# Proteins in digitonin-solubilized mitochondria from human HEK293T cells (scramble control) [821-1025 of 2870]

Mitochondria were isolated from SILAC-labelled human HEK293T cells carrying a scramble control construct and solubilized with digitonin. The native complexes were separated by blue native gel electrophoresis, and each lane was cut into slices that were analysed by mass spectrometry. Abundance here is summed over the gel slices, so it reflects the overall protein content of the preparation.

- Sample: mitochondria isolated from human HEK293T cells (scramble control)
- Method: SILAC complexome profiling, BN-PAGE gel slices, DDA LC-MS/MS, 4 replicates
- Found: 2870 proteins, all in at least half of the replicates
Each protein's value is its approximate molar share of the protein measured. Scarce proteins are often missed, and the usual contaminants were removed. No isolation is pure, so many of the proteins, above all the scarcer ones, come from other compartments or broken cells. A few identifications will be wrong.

symbol,protein name,abundance (ppm),known location
RPL32,Ribosomal protein L32,150,
NT5C3A,5'-nucleotidase,150,
COQ5,"2-methoxy-6-polyprenyl-1,4-benzoquinol methylase, mitochondrial",150,mitochondrion
RAC1,Ras-related C3 botulinum toxin substrate 1,150,cell membrane and melanosome
NPM1,Nucleophosmin,150,
SPNS1,Protein spinster homolog 1,150,lysosome and mitochondrion
ACTN4,Alpha-actinin-4,150,nucleus and cytoplasm
SCD,Stearoyl-CoA desaturase,150,endoplasmic reticulum
CLN6,Ceroid-lipofuscinosis neuronal protein 6,150,endoplasmic reticulum
LSS,Lanosterol synthase,150,endoplasmic reticulum
RPL18A,60S ribosomal protein L18a,150,
ADPGK,ADP-dependent glucokinase,150,secreted
NCL,Nucleolin,150,
ACOT9,"Acyl-coenzyme A thioesterase 9, mitochondrial",150,mitochondrion
SET,SET nuclear proto-oncogene,150,
ILF2,Interleukin enhancer binding factor 2,150,
ARL2,ADP-ribosylation factor-like protein 2,150,mitochondrion and cytoplasm
CALU,Calumenin,150,endoplasmic reticulum and Golgi
DHRS7,Dehydrogenase/reductase SDR family member 7,150,endoplasmic reticulum
DYNC1H1,Cytoplasmic dynein 1 heavy chain 1,150,cytoplasm and cytoskeleton
CDK1,Cyclin-dependent kinase 1,150,nucleus and cytoplasm
CCT4,T-complex protein 1 subunit delta,150,cytoplasm and melanosome
LAMTOR3,Ragulator complex protein LAMTOR3,150,late endosome membrane
EMC4,ER membrane protein complex subunit 4,150,endoplasmic reticulum
PRELID3B,PRELI domain containing protein 3B,150,
EARS2,"Probable glutamate--tRNA ligase, mitochondrial",150,
RPL13A,Large ribosomal subunit protein uL13,150,cytoplasm
RMND1,Required for meiotic nuclear division 1 homolog,150,
PUS1,Pseudouridylate synthase 1 homolog,150,mitochondrion and nucleus
PIGU,GPI-anchor transamidase component PIGU,140,endoplasmic reticulum
RDH13,Retinol dehydrogenase 13,140,mitochondrion
PALS2,Protein PALS2,140,membrane
SYNCRIP,Synaptotagmin binding cytoplasmic RNA interacting protein,140,
RAB5B,Ras-related protein Rab-5B,140,cell membrane and early endosome membrane
FOXRED1,FAD-dependent oxidoreductase domain-containing protein 1,140,mitochondrion
RAP2C,Ras-related protein Rap-2c,140,cytoplasm and recycling endosome membrane
IKBIP,Inhibitor of nuclear factor kappa-B kinase-interacting protein,140,endoplasmic reticulum
RMDN1,Regulator of microtubule dynamics protein 1,140,cytoplasm and cytoskeleton
XPNPEP3,Xaa-Pro aminopeptidase 3,140,mitochondrion and cytoplasm
COX14,Cytochrome c oxidase assembly protein COX14,140,mitochondrion
ATP6V1E1,V-type proton ATPase subunit E 1,140,apical cell membrane and cytoplasmic vesicle
MAIP1,"m-AAA protease-interacting protein 1, mitochondrial",140,mitochondrion
SLC25A20,Mitochondrial carnitine/acylcarnitine carrier protein,140,mitochondrion
CCDC134,Coiled-coil domain-containing protein 134,140,endoplasmic reticulum and secreted
HMOX1,Heme oxygenase 1,140,endoplasmic reticulum
RPL10A,Large ribosomal subunit protein uL1,140,cytoplasm
REEP5,Receptor expression-enhancing protein 5,140,endoplasmic reticulum and sarcoplasmic reticulum membrane
KGD4,Alpha-ketoglutarate dehydrogenase component 4,140,mitochondrion
MRS2,"Magnesium transporter MRS2 homolog, mitochondrial",140,mitochondrion
ANXA6,Annexin A6,140,cytoplasm and melanosome
RAB35,Ras-related protein Rab-35,140,cell membrane and membrane
NFS1,Cysteine desulfurase,140,mitochondrion and cytoplasm
GNPAT,Dihydroxyacetone phosphate acyltransferase,130,peroxisome
MDH1,"Malate dehydrogenase, cytoplasmic",130,cytoplasm and cytosol
NDUFS4,"NADH dehydrogenase [ubiquinone] iron-sulfur protein 4, mitochondrial",130,mitochondrion
ARMC10,Armadillo repeat-containing protein 10,130,endoplasmic reticulum and mitochondrion
TMEM177,Transmembrane protein 177,130,mitochondrion
FDXR,"NADPH:adrenodoxin oxidoreductase, mitochondrial",130,mitochondrion
CCT3,T-complex protein 1 subunit gamma,130,cytoplasm
LRPAP1,Alpha-2-macroglobulin receptor-associated protein,130,rough endoplasmic reticulum lumen and endoplasmic reticulum
SPTLC2,Serine palmitoyltransferase 2,130,endoplasmic reticulum
COQ9,"Ubiquinone biosynthesis protein COQ9, mitochondrial",130,mitochondrion
DDT,D-dopachrome decarboxylase,130,cytoplasm
HMGB2,High mobility group protein B2,130,nucleus and chromosome
TCP1,T-complex protein 1 subunit alpha,130,cytoplasm and cytosol
CCT7,T-complex protein 1 subunit eta,130,cytoplasm
DGUOK,"Deoxyguanosine kinase, mitochondrial",130,mitochondrion
PRKAR2A,cAMP-dependent protein kinase type II-alpha regulatory subunit,130,cytoplasm and cell membrane
SLC25A21,Mitochondrial 2-oxodicarboxylate carrier,130,mitochondrion
S100A10,Protein S100-A10,130,
CCT6A,T-complex protein 1 subunit zeta,130,cytoplasm
GSR,"Glutathione reductase, mitochondrial",130,mitochondrion and cytoplasm
FECH,"Ferrochelatase, mitochondrial",130,mitochondrion
GK,glycerol kinase,130,
RPL28,60S ribosomal protein L28,130,
ACSL4,Long-chain-fatty-acid--CoA ligase 4,130,mitochondrion and peroxisome
ANP32A,Acidic leucine-rich nuclear phosphoprotein 32 family member,130,
SLC25A15,Mitochondrial ornithine transporter 1,130,mitochondrion
TMEM97,Sigma intracellular receptor 2,130,rough endoplasmic reticulum membrane and nucleus
DNAJC5,DnaJ homolog subfamily C member 5,130,cytoplasm and cytosol
NME3,Nucleoside diphosphate kinase 3,130,mitochondrion and cytoplasm
TMED1,Transmembrane emp24 domain-containing protein 1,130,cell membrane and endoplasmic reticulum
ETF1,Eukaryotic peptide chain release factor subunit 1,120,cytoplasm
VAMP7,Vesicle-associated membrane protein 7,120,cytoplasmic vesicle and secretory vesicle membrane
PRDX6,Peroxiredoxin-6,120,cytoplasm and lysosome
PHGDH,D-3-phosphoglycerate dehydrogenase,120,
ALCAM,CD166 antigen,120,cell membrane and cell projection
CCT2,T-complex protein 1 subunit beta,120,cytoplasm
RHOG,Rho-related GTP-binding protein RhoG,120,cell membrane
RCN2,Reticulocalbin-2,120,endoplasmic reticulum
SLC7A1,High affinity cationic amino acid transporter 1,120,cell membrane
ALDH1L2,10-formyltetrahydrofolate dehydrogenase,120,
COLGALT1,Procollagen galactosyltransferase 1,120,endoplasmic reticulum
TMEM126B,"Complex I assembly factor TMEM126B, mitochondrial",120,mitochondrion
FASTKD5,"FAST kinase domain-containing protein 5, mitochondrial",120,mitochondrion
ARPC4-TTLL3,Actin-related protein 2/3 complex subunit 4,120,
CSTB,Cystatin-B,120,cytoplasm and nucleus
GBA1,Glucosylceramidase,120,
TMBIM6,Transmembrane BAX inhibitor motif containing 6,120,
SLC2A1,"Solute carrier family 2, facilitated glucose transporter member 1",120,cell membrane and melanosome
MRPS18C,Small ribosomal subunit protein bS18m,120,mitochondrion
ELAC2,Zinc phosphodiesterase ELAC protein 2,120,mitochondrion and nucleus
PCBP1,Poly(rC)-binding protein 1,120,nucleus and cytoplasm
ERAL1,"GTPase Era, mitochondrial",120,mitochondrion
EIF1AX,"Eukaryotic translation initiation factor 1A, X-chromosomal",120,cytoplasm
TM9SF3,Transmembrane 9 superfamily member 3,120,membrane
TMEM147,BOS complex subunit TMEM147,120,
PIGS,GPI-anchor transamidase component PIGS,120,endoplasmic reticulum
PPP1CA,Serine/threonine-protein phosphatase PP1-alpha catalytic subunit,120,cytoplasm and nucleus
HMGB3,High mobility group box 3,110,
CCT8,T-complex protein 1 subunit theta,110,cytoplasm and cytoskeleton
RAB1A,Ras-related protein Rab-1A,110,Golgi and endoplasmic reticulum
CARS2,"Probable cysteine--tRNA ligase, mitochondrial",110,mitochondrion
PXMP2,Peroxisomal membrane protein 2,110,peroxisome
CTNNA1,Catenin alpha-1,110,cytoplasm and cytoskeleton
MAGT1,Magnesium transporter 1,110,
APEX1,DNA repair nuclease/redox regulator APEX1,110,nucleus and nucleolus
EMC10,ER membrane protein complex subunit 10,110,
TMEM14B,Transmembrane protein 14B,110,membrane
CD276,CD276 molecule,110,
FDFT1,Squalene synthase,110,
BRI3BP,BRI3 binding protein,110,
MARCKSL1,MARCKS-related protein,110,cytoplasm and cytoskeleton
PLOD1,"Procollagen-lysine,2-oxoglutarate 5-dioxygenase 1",110,rough endoplasmic reticulum membrane
LIN7C,Protein lin-7 homolog C,110,cell membrane and basolateral cell membrane
APH1A,Gamma-secretase subunit APH-1A,110,endoplasmic reticulum and Golgi
TOMM40L,Mitochondrial import receptor subunit TOM40B,110,mitochondrion
UBA1,Ubiquitin-like modifier-activating enzyme 1,110,cytoplasm and mitochondrion
GTPBP3,"5-taurinomethyluridine-[tRNA] synthase subunit GTPB3, mitochondrial",110,mitochondrion and cytoplasm
FEN1,Flap endonuclease 1,110,nucleus and nucleolus
RDH14,Retinol dehydrogenase 14,110,
ARL8B,ADP-ribosylation factor-like protein 8B,110,late endosome membrane and lysosome
APRT,Adenine phosphoribosyltransferase,110,cytoplasm
DDX3X,ATP-dependent RNA helicase DDX3X,110,cell membrane and nucleus
TFB1M,"Dimethyladenosine transferase 1, mitochondrial",110,mitochondrion
PC,"Pyruvate carboxylase, mitochondrial",110,mitochondrion
QRSL1,"Glutamyl-tRNA(Gln) amidotransferase subunit A, mitochondrial",110,mitochondrion
MFN2,Mitofusin 2,110,
PCCA,"Propionyl-CoA carboxylase alpha chain, mitochondrial",110,mitochondrion
P4HA2,Prolyl 4-hydroxylase subunit alpha-2,100,endoplasmic reticulum
MINPP1,Multiple inositol polyphosphate phosphatase 1,100,endoplasmic reticulum and secreted
PLS3,Plastin-3,100,cytoplasm
TBL2,Transducin beta-like protein 2,100,
SLC30A9,"Proton-coupled zinc antiporter SLC30A9, mitochondrial",100,mitochondrion and nucleus
LPCAT3,Lysophospholipid acyltransferase 5,100,endoplasmic reticulum
RPL36,Large ribosomal subunit protein eL36,100,cytoplasm and cytosol
MCAT,"Malonyl-CoA-acyl carrier protein transacylase, mitochondrial",100,mitochondrion
IGF2BP1,Insulin-like growth factor 2 mRNA-binding protein 1,100,nucleus and cytoplasm
SCFD1,Sec1 family domain-containing protein 1,100,cytoplasm and endoplasmic reticulum
NLN,"Neurolysin, mitochondrial",100,mitochondrion and cytoplasm
MRPL30,Large ribosomal subunit protein uL30m,100,mitochondrion
SCAMP2,Secretory carrier-associated membrane protein 2,100,Golgi and recycling endosome membrane
TXNDC17,Thioredoxin domain-containing protein 17,100,cytoplasm
PARK7,Parkinson disease protein 7,100,cell membrane and cytoplasm
OSBPL8,Oxysterol-binding protein-related protein 8,100,endoplasmic reticulum and nucleus
PSMA7,Proteasome subunit alpha type-7,100,cytoplasm and nucleus
ARHGDIA,Rho GDP dissociation inhibitor alpha,100,
MRPL35,Large ribosomal subunit protein bL35m,100,mitochondrion
FAHD2A,"Oxaloacetate tautomerase FAHD2A, mitochondrial",100,mitochondrion
CBR1,Carbonyl reductase [NADPH] 1,100,cytoplasm
PRAF2,PRA1 family protein 2,99,endosome membrane
SLC25A29,Mitochondrial basic amino acids transporter,99,mitochondrion
ACAD8,"Isobutyryl-CoA dehydrogenase, mitochondrial",99,mitochondrion
GNAS,Guanine nucleotide-binding protein G(s) subunit alpha isoforms XLas,99,cell membrane and apical cell membrane
NPC1,NPC intracellular cholesterol transporter 1,99,late endosome membrane and lysosome
RAB18,Ras-related protein Rab-18,99,endoplasmic reticulum and Golgi
FAR1,Fatty acyl-CoA reductase 1,99,peroxisome
HSPA13,Heat shock 70 kDa protein 13,99,microsome and endoplasmic reticulum
MRPS15,Small ribosomal subunit protein uS15m,98,mitochondrion
ACADS,"Short-chain specific acyl-CoA dehydrogenase, mitochondrial",98,mitochondrion
PPT1,Palmitoyl-protein thioesterase 1,98,
E9PNW4,UPAR/Ly6 domain-containing protein,98,
DNAJC19,"DnaJ (Hsp40) homolog, subfamily C, member 19, isoform CRA_e",97,
KYAT3,Kynurenine--oxoglutarate transaminase 3,97,
GATB,"Glutamyl-tRNA(Gln) amidotransferase subunit B, mitochondrial",97,
OXSM,"3-oxoacyl-[acyl-carrier-protein] synthase, mitochondrial",96,mitochondrion
AP2S1,AP complex subunit sigma,96,
JUP,Junction plakoglobin,96,cell junction and adherens junction
AKR1B1,Aldo-keto reductase family 1 member B1,96,cytoplasm
ATP5MJ,ATP synthase membrane subunit j,96,
YIPF5,Protein YIPF5,96,endoplasmic reticulum and Golgi
PARP1,Poly [ADP-ribose] polymerase 1,96,chromosome and nucleus
MRPS18A,Mitochondrial ribosomal protein S18A,96,
SELENOI,Ethanolaminephosphotransferase 1,95,endoplasmic reticulum
ERLIN1,Erlin-1,95,endoplasmic reticulum
ITGB1,Integrin beta-1,95,cell membrane and cell projection
SLC29A1,Equilibrative nucleoside transporter 1,95,basolateral cell membrane and apical cell membrane
MSMO1,Methylsterol monooxygenase 1,94,endoplasmic reticulum
RPS27,Small ribosomal subunit protein eS27,94,cytoplasm and nucleus
NPEPPS,Puromycin-sensitive aminopeptidase,94,cytoplasm and cytosol
HEBP1,Heme-binding protein 1,94,cytoplasm
DHODH,"Dihydroorotate dehydrogenase (quinone), mitochondrial",94,mitochondrion
EIF4H,Eukaryotic translation initiation factor 4H,94,
MYH10,Myosin-10,94,cell projection and lamellipodium
GTPBP10,GTP-binding protein 10,93,nucleus and nucleolus
TOR1A,Torsin-1A,93,endoplasmic reticulum and nucleus
TOR1AIP1,Torsin 1A interacting protein 1,93,
LACTB2,Endoribonuclease LACTB2,93,mitochondrion
TRABD,TraB domain containing,93,
KARS1,Lysine--tRNA ligase,93,cytoplasm and cytosol
EIF1,Eukaryotic translation initiation factor 1,92,
CAMLG,Guided entry of tail-anchored proteins factor CAMLG,92,endoplasmic reticulum
UFL1,E3 UFM1-protein ligase 1,92,endoplasmic reticulum and cytoplasm
HNRNPH1,Heterogeneous nuclear ribonucleoprotein H,92,nucleus and nucleoplasm
DERL2,Derlin-2,92,endoplasmic reticulum